## DLGAP4 (Disks large-associated protein 4) in Homo sapiens (entries 1 to 206 of 618)

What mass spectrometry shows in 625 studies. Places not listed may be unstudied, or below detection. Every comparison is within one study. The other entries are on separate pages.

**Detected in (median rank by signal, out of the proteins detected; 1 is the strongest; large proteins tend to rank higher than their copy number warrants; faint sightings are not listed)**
  iPSC-derived neural cells — no. 900 of 8300 (1 study)
  iPSC-derived neuronal cells — no. 920 of 7600 (1 study)
  brain organoids (Homo sapiens with Oropouche virus) — no. 1100 of 5200 (1 study)
  epithelium overlying fibroblastic foci — no. 820 of 2500 (1 study)
  prefrontal cortex — no. 1600 of 8500 (1 study)
  pluripotent stem cell-derived neurons — no. 1100 of 4100 (1 study)
  embryoid bodies — no. 1500 of 7200 (1 study)
  MAST109 cells — no. 1600 of 8700 (1 study)
  GSC456 glioblastoma stem cells — no. 1400 of 7000 (1 study)
  midbrain organoids — no. 1200 of 4400 (2 studies, 1000 to 1300)
  SK-BR-3 cells — no. 1400 of 5700 (2 studies, 820 to 1900)
  neural stem cells — no. 1700 of 8400 (2 studies, 1500 to 1800)
  stem cell-derived islets — no. 1300 of 4700 (1 study)
  urothelial cells (Homo sapiens with BK polyomavirus) — no. 1700 of 7500 (1 study)
  KCNR cells — no. 1800 of 8700 (1 study)
  kidney tubular epithelial cells — no. 1900 of 9200 (1 study)
  renal proximal tubular epithelial cells (Homo sapiens with BK polyomavirus) — no. 1800 of 7500 (1 study)
  Mast97 cells — no. 1900 of 8700 (1 study)
  LS1034 cells — no. 1800 of 7900 (1 study)
  neural progenitor cells — no. 1600 of 6500 (4 studies, 880 to 2700)
  PC-3 and PC-3M cells — no. 1100 of 2600 (1 study)
  urothelial cells — no. 1800 of 7500 (1 study)
  cortical organoids — no. 1500 of 4900 (4 studies, 1400 to 2000)
  SK-MEL-28 cells — no. 2200 of 11000 (1 study)
  renal proximal tubular epithelial cells — no. 1900 of 7500 (1 study)
  cerebral organoids — no. 1700 of 6100 (7 studies, 1200 to 2600)
  granulosa cells — no. 1700 of 5700 (1 study)
  foreskin fibroblasts — no. 1900 of 7200 (1 study)
  mature monocyte-derived dendritic cells (Homo sapiens with human herpesvirus 1) — no. 1400 of 3800 (1 study)
  iPSC-derived astrocytes (Homo sapiens with JC polyomavirus) — no. 2000 of 7600 (1 study)
  SNU-423 cells — no. 1900 of 6600 (1 study)
  telencephalic organoids — no. 1800 of 5900 (1 study)
  induced neurons — no. 1800 of 5900 (5 studies, 870 to 2800)
  Hep3B2.1-7 cells — no. 1900 of 6600 (1 study)
  lentoid bodies — no. 2200 of 8700 (1 study)
  mature monocyte-derived dendritic cells (Homo sapiens with human herpesvirus 2) — no. 1500 of 3800 (1 study)
  monocyte-derived mature dendritic cells — no. 1500 of 3900 (1 study)
  monocyte-derived mature dendritic cells (Homo sapiens with Human alphaherpesvirus 1) — no. 1500 of 3900 (1 study)
  monocyte-derived mature dendritic cells (Homo sapiens with Human alphaherpesvirus 2) — no. 1500 of 3900 (1 study)
  hippocampal graft (Homo sapiens with Mus musculus) — no. 2100 of 7600 (1 study)
  HFFF2 cells — no. 2000 of 6700 (1 study)
  germinal vesicle oocytes — no. 1900 of 6000 (1 study)
  mature monocyte-derived dendritic cells — no. 1500 of 3800 (1 study)
  iPSC-derived cortical neurons — no. 1800 of 5500 (2 studies, 1400 to 2200)
  H1299 cells — no. 2100 of 7300 (3 studies, 2100 to 4900)
  iPSC-derived midbrain progenitor cells — no. 2100 of 6700 (1 study)
  RCC4 cells — no. 2000 of 6300 (1 study)
  2-cell embryo — no. 2000 of 6100 (1 study)
  pancreatic tumor — no. 2300 of 8200 (2 studies, 2200 to 2500)
  MCF7 and T47D cells — no. 2200 of 7400 (1 study)
  colorectal cancer organoids — no. 2100 of 6300 (2 studies, 1800 to 2300)
  MEL202 R625G-DEG cells — no. 2300 of 7900 (1 study)
  iPSC-derived neurons — no. 2100 of 6800 (6 studies, 1100 to 3000)
  organotypic epidermis — no. 2100 of 6700 (1 study)
  platelets — no. 1500 of 3500 (4 studies, 1200 to 1600)
  double-positive cells — no. 2000 of 5800 (1 study)
  cultured breast cell line — no. 2200 of 6900 (1 study)
  PANC-1 and stellate cell co-culture — no. 1200 of 2200 (1 study)
  iPSC-derived endothelial cells — no. 2200 of 6700 (1 study)
  SNU-C5 cells (Homo sapiens with Escherichia coli) — no. 2500 of 9100 (1 study)
  JJN-3 cells — no. 2500 of 8400 (1 study)
  hTERT RPE-1 cells — no. 2300 of 7100 (3 studies, 2200 to 3400)
  BT-549 cells — no. 2100 of 5900 (4 studies, 2000 to 2300)
  hepatic stellate cells — no. 2200 of 6400 (1 study)
  RC-K8 cells — no. 2400 of 7800 (1 study)
  hepatic progenitor cells — no. 1600 of 3400 (1 study)
  SNU-C5 cells — no. 2500 of 8000 (1 study)
  bronchial epithelial cells (Homo sapiens with Severe acute respiratory syndrome-related coronavirus) — no. 2000 of 5400 (1 study)
  neural stem cell spheroids — no. 1400 of 2600 (1 study)
  bronchial epithelial cells (Homo sapiens with Severe acute respiratory syndrome coronavirus 2) — no. 2000 of 5400 (1 study)
  HFFF2 cells (Homo sapiens with Human betaherpesvirus 5) — no. 2300 of 6800 (1 study)
  synovial membrane — no. 2300 of 7000 (1 study)
  NCI-H929 cells — no. 2600 of 8500 (1 study)
  neurons — no. 2100 of 5800 (1 study)
  blood platelets — no. 1200 of 1900 (3 studies, 1000 to 2200)
  TT cells — no. 2600 of 8100 (1 study)
  bronchial epithelial cells — no. 2100 of 5500 (1 study)
  COR-L24 cells — no. 2600 of 8500 (1 study)
  embryonic stem cells — no. 2600 of 8100 (4 studies, 1500 to 3400)
  cortical plate — no. 1500 of 2600 (1 study)
  iPSC-derived midbrain dopaminergic neurons — no. 2400 of 6800 (2 studies, 1500 to 3300)
  tear fluid — no. 1600 of 3200 (2 studies, 1000 to 2300)
  mammary epithelial and breast cancer cell lines — no. 1900 of 4300 (1 study)
  choroid plexus organoids — no. 2300 of 6300 (1 study)
  NCI-H1568 cells — no. 2500 of 7200 (1 study)
  premotor cortex — no. 1800 of 3700 (1 study)
  iPSC-derived dopaminergic neurons — no. 2700 of 8800 (1 study)
  NB1 cells — no. 2700 of 8300 (2 studies, 2000 to 3400)
  A549 cells (Homo sapiens with Severe acute respiratory syndrome coronavirus 2) — no. 2300 of 6000 (2 studies, 1700 to 2900)
  brainstem organoids — no. 1600 of 3000 (1 study)
  lymphoma cell lines — no. 2800 of 9100 (1 study)
  mesangial cells — no. 2400 of 6800 (1 study)
  HGEK-16 gingival keratinocytes (Homo sapiens with Aggregatibacter aphrophilus with Aggregatibacter actinomycetemcomitans) — no. 1700 of 3300 (1 study)
  colon organoids — no. 2500 of 6800 (1 study)
  pancreatic β-like cell spheroids — no. 1500 of 2400 (1 study)
  low-grade serous ovarian carcinoma cell lines — no. 2200 of 5500 (1 study)
  differentiated neural progenitor cells — no. 2300 of 5900 (1 study)
  HCT-15 cells — no. 2300 of 5900 (2 studies, 1300 to 3300)
  iPSC-derived myoblasts — no. 2300 of 5700 (1 study)
  SGBS preadipocytes — no. 1500 of 2600 (1 study)
  chronic lymphocytic leukemia cells — no. 1900 of 3800 (3 studies, 1600 to 2500)
  OVCAR-8 cells — no. 2400 of 6300 (2 studies, 2400 to 2500)
  blastocyst — no. 2300 of 5800 (1 study)
  Caco-2 cells (Homo sapiens with Severe acute respiratory syndrome coronavirus 2) — no. 2200 of 5100 (4 studies, 1300 to 2500)
  LM2 cells — no. 2600 of 7400 (1 study)
  HFFF-TERT fibroblasts (Homo sapiens with human cytomegalovirus) — no. 2300 of 5800 (1 study)
  perirhinal cortex — no. 2200 of 4900 (1 study)
  U2OS cells — no. 2700 of 7500 (8 studies, middle half 2300 to 3300)
  hippocampus — no. 2000 of 4200 (3 studies, 1700 to 2100)
  MDA-MB-231-LM2 cells — no. 2300 of 5600 (1 study)
  KBM-7 cells — no. 2700 of 7500 (1 study)
  BT-474 cells — no. 2400 of 5800 (4 studies, 1800 to 3000)
  CD4+CCR6+ T cells — no. 2200 of 5000 (1 study)
  Calu-3 cells (Homo sapiens with Severe acute respiratory syndrome coronavirus 2) — no. 2700 of 7400 (4 studies, 2500 to 2800)
  anterior lens capsule — no. 2300 of 5500 (1 study)
  kidney organoids — no. 2000 of 3800 (2 studies, 1500 to 2400)
  aortic smooth muscle cells — no. 2300 of 5300 (1 study)
  T47D cells — no. 2400 of 5600 (5 studies, 2100 to 3400)
  synovial fibroblasts — no. 2000 of 4100 (2 studies, 900 to 3100)
  head and neck squamous cell carcinoma tumor — no. 3000 of 9200 (1 study)
  THP-1 macrophages — no. 2400 of 5500 (7 studies, 600 to 3200)
  urothelial tumor cells — no. 1900 of 3700 (1 study)
  1321N1 cells — no. 3300 of 11000 (1 study)
  MRC-5 cells — no. 2500 of 5900 (1 study)
  HepG2 cells — no. 2600 of 6700 (14 studies, middle half 2200 to 3600)
  HGEK-16 gingival keratinocytes (Homo sapiens with Aggregatibacter actinomycetemcomitans) — no. 1800 of 3300 (1 study)
  tumor — no. 2500 of 6200 (1 study)
  tumor interstitial fluid — no. 1500 of 2200 (1 study)
  lung — no. 3000 of 8800 (3 studies, 2600 to 4000)
  breast tumor — no. 2500 of 5800 (2 studies)
  MRC-5 cells (Homo sapiens with Simian adenovirus Y25 with Severe acute respiratory syndrome coronavirus 2) — no. 2500 of 5900 (1 study)
  prostate cancer organoids — no. 2700 of 7100 (1 study)
  cerebral cortex — no. 2400 of 5600 (3 studies, 2100 to 2800)
  HGEK-16 gingival keratinocytes (Homo sapiens with Aggregatibacter aphrophilus) — no. 1900 of 3300 (1 study)
  HFFF-TERT fibroblasts — no. 2700 of 6900 (2 studies, 2400 to 3000)
  CA1 region of hippocampus — no. 2400 of 5300 (1 study)
  pancreatic islets — no. 2300 of 4700 (3 studies, 2200 to 3400)
  hepatocyte-like cells — no. 1900 of 3300 (1 study)
  trophectoderm-like cells — no. 3100 of 8600 (1 study)
  urothelial tumoroids — no. 2000 of 3800 (1 study)
  HGEK-16 gingival keratinocytes — no. 1800 of 3100 (1 study)
  memory T cells — no. 2500 of 5500 (1 study)
  glioma stem cells — no. 3100 of 8500 (2 studies, 2800 to 3300)
  ovarian clear cell carcinoma cells — no. 2600 of 6100 (1 study)
  fibroblasts (Homo sapiens with Murine respirovirus) — no. 2900 of 7300 (1 study)
  cultured adipocytes — no. 2600 of 6000 (1 study)
  NT2 cells — no. 2600 of 6100 (2 studies, 1300 to 3900)
  myotubes — no. 2300 of 4800 (1 study)
  cardiac fibroblasts — no. 2100 of 3900 (1 study)
  HFFF-TERT fibroblasts (Homo sapiens with Vaccinia virus) — no. 2800 of 6900 (2 studies, 2500 to 3200)
  frontal lobe — no. 1800 of 3000 (1 study)
  keratinocytes — no. 2100 of 4000 (3 studies, 2100 to 2400)
  medulloblastoma — no. 3000 of 7700 (2 studies, 2300 to 3700)
  stratum corneum — no. 2000 of 3500 (1 study)
  A-498 cells — no. 2900 of 7400 (1 study)
  fibroblasts — no. 2800 of 6800 (5 studies, 2400 to 5200)
  LS180 cells — no. 3600 of 11000 (1 study)
  MOLT-4 cells — no. 2600 of 5600 (2 studies, 2500 to 2600)
  Calu-3 cells — no. 3000 of 7400 (2 studies, 2900 to 3000)
  SCC61 cells — no. 2000 of 3300 (1 study)
  HFFF-TERT fibroblasts (Homo sapiens with Human betaherpesvirus 5) — no. 2900 of 7000 (2 studies, 1700 to 4000)
  KURAMOCHI cells — no. 2500 of 5100 (1 study)
  skin organoid epidermis — no. 2900 of 7100 (1 study)
  podocytes — no. 1900 of 2900 (1 study)
  neutrophils — no. 1900 of 2900 (3 studies, 1300 to 3200)
  pericytes (Homo sapiens with Human immunodeficiency virus 1 with Severe acute respiratory syndrome coronavirus 2) — no. 2800 of 6500 (1 study)
  dental pulp stem cells — no. 2300 of 4400 (1 study)
  EBC-1 cells — no. 2500 of 5000 (2 studies, 1400 to 3500)
  pancreatic cancer cell lines — no. 2100 of 3500 (1 study)
  NT2-D1 cells — no. 2400 of 4800 (1 study)
  LGG275 astrocytoma cells — no. 2500 of 5300 (1 study)
  HT-29 cells — no. 3200 of 8300 (4 studies, 1600 to 4100)
  pericytes (Homo sapiens with Severe acute respiratory syndrome coronavirus 2) — no. 2800 of 6500 (1 study)
  white matter — no. 2900 of 6900 (1 study)
  RPE1 cells — no. 2500 of 5100 (2 studies, 2300 to 2800)
  entorhinal cortex — no. 2400 of 4800 (1 study)
  pancreatic stellate cells — no. 2300 of 4200 (1 study)
  T2 cells — no. 2400 of 4700 (1 study)
  articular chondrocytes — no. 3000 of 7200 (1 study)
  H1792 cells — no. 1900 of 2900 (1 study)
  colon — no. 2400 of 4800 (3 studies, 2400 to 2900)
  iPSC-derived cardiac cells — no. 2900 of 6800 (1 study)
  HUVEC — no. 2900 of 6500 (5 studies, 2500 to 4100)
  KM12C cells — no. 2900 of 6800 (1 study)
  ARPE-19 cells — no. 2900 of 6600 (2 studies, 2600 to 3100)
  DKFZ-BT66 cells — no. 2700 of 5700 (1 study)
  naive T cells — no. 2700 of 5400 (1 study)
  temporal cortex — no. 2500 of 4800 (2 studies, 2300 to 2700)
  trophoblast stem cells — no. 2600 of 5200 (2 studies, 2000 to 3200)
  BJ-5ta cells — no. 2900 of 6400 (1 study)
  astrocytes — no. 2500 of 4800 (2 studies, 2000 to 3000)
  A549-ACE2 cells — no. 2800 of 6000 (2 studies, 2300 to 3400)
  cardiac endothelial cells — no. 3300 of 8400 (1 study)
  luminal progenitor cells — no. 2800 of 5800 (1 study)
  pancreatic duct-like organoids — no. 2600 of 5200 (2 studies, 2400 to 2900)
  blood outgrowth endothelial cells — no. 3300 of 8300 (1 study)
  meibomian gland carcinoma cells — no. 2200 of 3800 (1 study)
  VCaP cells — no. 2900 of 6300 (2 studies, 2300 to 3500)
  Caco-2 cells — no. 2800 of 6000 (4 studies, 1900 to 3400)
  PANC-1 cells — no. 3000 of 6600 (5 studies, 1300 to 4400)
  A549-ACE2 cells (Homo sapiens with Severe acute respiratory syndrome coronavirus 2) — no. 2800 of 6000 (2 studies, 2100 to 3500)
  Huh7 cells — no. 3200 of 7600 (7 studies, 2400 to 5100)
  MDA-MB-231 cells — no. 2800 of 5800 (20 studies, middle half 2400 to 3300)
  skin fibroblasts — no. 2500 of 4500 (4 studies, 1900 to 5100)
  MCF-7 cells — no. 3100 of 7000 (12 studies, middle half 2800 to 3600)
  MD55A3 cells — no. 3300 of 7700 (1 study)